**Triticum aestivum PFP-BETA (Pyrophosphate--fructose 6-phosphate 1-phosphotransferase subunit beta)**

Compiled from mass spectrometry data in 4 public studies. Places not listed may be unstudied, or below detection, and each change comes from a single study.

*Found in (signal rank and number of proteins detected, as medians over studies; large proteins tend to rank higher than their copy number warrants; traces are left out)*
* root; #64 of 6100 (1 study)
* leaf; #210 of 4100 (1 study)
* wheat flour; #160 of 1900 (1 study)
* sourdough bread (microbial community with Triticum aestivum); #170 of 1800 (1 study)
* yeast bread (Triticum aestivum with Saccharomyces cerevisiae); #150 of 1400 (1 study)
* sourdough (microbial community with Triticum aestivum); #260 of 2500 (1 study)
* endosperm transfer cells; #260 of 900 (1 study)
* starchy endosperm; #320 of 830 (1 study)
* sub-aleurone; #320 of 710 (1 study)
* aleurone; #430 of 810 (1 study)

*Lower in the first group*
* drought (20% PEG-6000, 8 days) vs control [leaves of hydroponically grown wheat seedlings (cultivar Leningradskaya 6)]: 1.7-fold (n=3)